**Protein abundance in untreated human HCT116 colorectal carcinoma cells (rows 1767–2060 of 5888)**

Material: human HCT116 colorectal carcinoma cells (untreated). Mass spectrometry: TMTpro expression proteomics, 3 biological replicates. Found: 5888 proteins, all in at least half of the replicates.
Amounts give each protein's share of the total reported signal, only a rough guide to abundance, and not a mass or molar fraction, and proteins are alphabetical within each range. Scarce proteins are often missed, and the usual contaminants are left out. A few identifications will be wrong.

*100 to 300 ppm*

* AP1M1
* ATOX1
* BABAM2
* BCL10
* CNOT1
* COX5A
* DCTD
* DHX30
* HLA-C
* IAH1
* IFT27
* KIF4A
* LAMC1
* MRPL46
* NLRP2
* NUP54
* OGT
* PABPN1
* PAK1IP1
* POLDIP3
* POLR2E
* PRP4K
* RAB5A
* RAB8A
* RABEPK
* RBM26
* RPRD1B
* RPS6KA1
* RSRC1
* TOMM34
* WDR89

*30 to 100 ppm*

* AARSD1
* ABRACL
* ACAA1
* ACAA2
* ACOX1
* ACP1
* AFG3L2
* AGPS
* AKAP9
* ALDH5A1
* AP2S1
* AP3S1
* APP
* ARFIP1
* ARFIP2
* ARHGAP18
* ARK2N
* ARMC1
* ASH2L
* ASMTL
* ASPH
* ATAD3A
* ATP2B1
* BCL9L
* BMS1
* BPTF
* BRCC3
* BRD8
* BROX
* CALCOCO2
* CBL
* CCNH
* CDA
* CDC123
* CDC42EP4
* CDK11B
* CDK12
* CHAMP1
* CHEK1
* CKS2
* CLPX
* CLSPN
* COA7
* COPS7B
* CPA4
* CPSF3
* CPSF6
* CPSF7
* CSNK1A1
* CTH
* DARS2
* DCAF7
* DCBLD2
* DDX27
* DDX47
* DHX29
* DHX38
* DIS3
* DNAJC2
* DPH7
* DPY30
* DST
* DUSP23
* EDC3
* EIF2AK2
* EIF4A2
* EIPR1
* EPHA2
* EPN1
* ESF1
* ETNK1
* F11R
* FAM50A
* FDX1
* FNBP4
* FNTA
* FTSJ3
* GALK1
* GCDH
* GEMIN6
* GLG1
* GLRX
* GMPPB
* GNS
* GPALPP1
* GPD2
* GRK2
* GTF2A2
* GTF2E1
* GYS1
* H2BC26
* H3-7
* HADHB
* HARS2
* HEBP2
* HIBADH
* HIRIP3
* HKDC1
* HMMR
* HYPK
* IKBKG
* IST1
* ITGA3
* IWS1
* KIF2C
* KPNA6
* LARP4
* LIG1
* LUZP1
* LZIC
* LZTFL1
* MALSU1
* MBNL2
* METTL14
* METTL3
* MIEN1
* MKLN1
* MNAT1
* MOB4
* MOCS2
* MORF4L1
* MPHOSPH10
* MRPL37
* MRPL38
* MRPL40
* MRTFB
* MSH6
* MT1B
* MTR
* MYBBP1A
* NADK2
* NCAPG
* NCS1
* NDE1
* NDRG3
* NECAP2
* NFU1
* NFYC
* NOL11
* NOMO1
* NUDT1
* NUDT19
* NUP160
* NUP58
* NXN
* OSGEP
* OTUD6B
* PARN
* PCM1
* PEA15
* PEX19
* PHACTR2
* PHAX
* PHB1
* PICALM
* PIP4K2A
* PIR
* PLXNB2
* POFUT1
* POLDIP2
* POLE3
* POLR1A
* POLR1B
* POLR1G
* POLR2D
* POLR2I
* POLR2J
* POM121
* POR
* PPCS
* PPIL3
* PPP1R9B
* PPWD1
* PRCP
* PROCR
* PRPF3
* PRPF31
* PRPF6
* PSPC1
* PUM1
* PUM2
* PURA
* PVR
* PYCR3
* RAB18
* RAB35
* RABGGTB
* RAD21
* RBBP6
* RBM28
* RBM39
* RBM4
* RBP1
* RNF20
* RPL38
* RPP40
* RSRC2
* S100A16
* SARS2
* SCPEP1
* SEC31A
* SEPTIN8
* SERF2
* SF3B6
* SH3BP1
* SHC1
* SLC16A3
* SLC25A3
* SMCHD1
* SMYD5
* SNAP23
* SNRPC
* SON
* SP1
* SPATS2L
* SRA1
* SRP68
* SRRT
* STAG2
* STAU1
* STK39
* STOML2
* STX7
* STXBP2
* SUPT6H
* SURF6
* SYF2
* TACC2
* TBC1D15
* TFB2M
* TLE3
* TLK2
* TLN2
* TMSB10
* TOMM7
* TOMM70
* TOP2A
* TOR1AIP1
* TP53RK
* TRRAP
* TUBB4A
* U2AF1L5
* UBE2E1
* UBE2G1
* UBE4B
* UBL4A
* UBL5
* UBR7
* UBTF
* UBXN7
* UHRF1
* UPF2
* USP9X
* UTP18
* VCAN
* VPS36
* WDR18
* WDR46
* XPO5
* ZCCHC8
* ZFAND6
* ZFR
* ZFYVE16